## Polar metabolites in human K562 cells grown in standard folic acid

K562 is a human chronic myeloid leukemia cell line with erythroid features, often used to study red-cell precursor metabolism. These cells were grown for 48 hours in RPMI with 2000 nM folic acid plus vehicle and profiled by targeted HILIC LC-MS.

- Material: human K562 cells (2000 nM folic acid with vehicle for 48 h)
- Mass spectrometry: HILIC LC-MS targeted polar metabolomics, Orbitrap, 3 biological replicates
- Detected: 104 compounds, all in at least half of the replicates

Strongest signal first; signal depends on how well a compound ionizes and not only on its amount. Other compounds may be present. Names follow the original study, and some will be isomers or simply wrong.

1. Phosphocholine
2. Proline
3. Glutamine
4. Glycerophosphocholine
5. Glyceric acid
6. Arginine
7. Glutamic acid
8. Methionine sulfoxide
9. Isoleucine
10. Leucine
11. Citric acid
12. Malic acid
13. Lactic acid
14. Glutathione disulfide
15. Histidine
16. Tyrosine
17. Pantothenic acid
18. Asparagine
19. NAD+
20. Threonine
21. ATP
22. S-Adenosylmethionine
23. Methionine
24. Betaine
25. 5'-Methylthioadenosine
26. UTP
27. Cystathionine
28. beta-Alanine
29. Carnitine
30. Aspartic acid
31. Tryptophan
32. UDP-N-acetylglucosamine
33. Creatine
34. Itaconic acid
35. Hydroxyproline or 5-Aminolevulinic acid
36. 2-Hydroxyglutaric acid
37. Pyridoxine
38. Phenylalanine
39. CAR 2:0
40. Choline
41. CAR 5:0
42. Fumaric acid
43. Palmitic acid
44. Nicotinamide
45. CTP
46. Succinic acid
47. Glycine
48. CAR 3:0
49. Fructose 1,6-bisphosphate
50. GTP
51. AICAR
52. 3-Phosphoglyceric acid
53. N-Acetylaspartic acid
54. Lysine
55. N-Acetylglutamic acid
56. cis-Aconitic acid
57. Glucose 6-phosphate
58. GABA
59. Argininosuccinic acid
60. Phosphoenolpyruvic acid
61. Serine
62. Fructose 6-phosphate or Glucose 1-phosphate
63. Acetyl-CoA
64. 2,3-Bisphosphoglyceric acid
65. 3-Methyl-2-oxopentanoic acid
66. Dihydroxyacetone phosphate
67. CAR 4:0
68. NADP+
69. Alanine
70. AMP
71. S-Adenosylhomocysteine
72. Ornithine
73. Phosphocreatine
74. 6-Phosphogluconic acid
75. UDP
76. ADP
77. Taurine
78. PRPP
79. 2-Oxoglutaric acid
80. Kynurenine
81. N-Formylmethionine
82. GDP
83. Carbamoylaspartic acid
84. Glycerol 3-phosphate
85. 2-Oxoadipic acid
86. Orotic acid
87. Cystine
88. Sedoheptulose 7-phosphate
89. Glycineamide ribonucleotide
90. Glucose	seen in 2 of 3
91. IMP
92. Succinyl-CoA
93. dATP
94. CDP
95. UMP
96. Ribose 1-phosphate
97. Hypoxanthine
98. Phosphoethanolamine
99. ADP-ribose
100. N-Acetylphenylalanine
101. CMP
102. CDP-choline
103. Cysteic acid
104. Inosine

Choline-derived metabolites, phosphocholine and glycerophosphocholine, sit near the top alongside proline, glutamine and arginine, which the culture medium supplies. Peak areas depend on how well each compound ionizes, so ranks across different metabolites are only a rough guide to relative amounts.